**Mbl2 (Mannose-binding protein C), Rattus norvegicus**

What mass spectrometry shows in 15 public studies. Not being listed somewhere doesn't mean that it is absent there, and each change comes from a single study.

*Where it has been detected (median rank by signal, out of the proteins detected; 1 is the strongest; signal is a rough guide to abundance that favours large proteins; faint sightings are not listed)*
* liver — no. 1200 of 3000 (10 studies, middle half 1100 to 1700)
* spleen — no. 1600 of 2600 (1 study)
* lung — no. 3400 of 5100 (1 study)

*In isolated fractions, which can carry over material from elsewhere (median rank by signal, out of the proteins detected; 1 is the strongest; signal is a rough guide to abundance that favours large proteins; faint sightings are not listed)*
* liver, microsomes — no. 980 of 5400 (1 study)

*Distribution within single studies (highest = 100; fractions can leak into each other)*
* liver 100, spleen 17, heart 13, kidney 9, down to testis 4

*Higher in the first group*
* 3 h after oleic acid vs before treatment — lung tissue of rats — 3.7x (n=3)
* 6 h after oleic acid vs before treatment — lung tissue of rats — 2.9x (n=3)
* 2 µM tebufenpyrad (24 h) vs DMSO solvent control — culture medium (secretome) of primary rat hepatocytes — 3.6x (n=3)

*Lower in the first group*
* Walker 256 tumour-bearing vs healthy control, both sedentary — blood serum of adult rats — 2.4x (n=5)
* trained Walker 256 tumour-bearing vs healthy sedentary control — blood serum of adult rats — 2x (n=5)

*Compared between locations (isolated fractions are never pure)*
* brain vs liver — Rattus norvegicus — quantified only in liver (n=3)
* kidney vs liver — Rattus norvegicus — quantified only in liver (n=3)
* testis vs liver, both fresh frozen — Rattus norvegicus — quantified only in liver frozen (n=4)
* testis vs liver — Rattus norvegicus — quantified only in liver (n=3)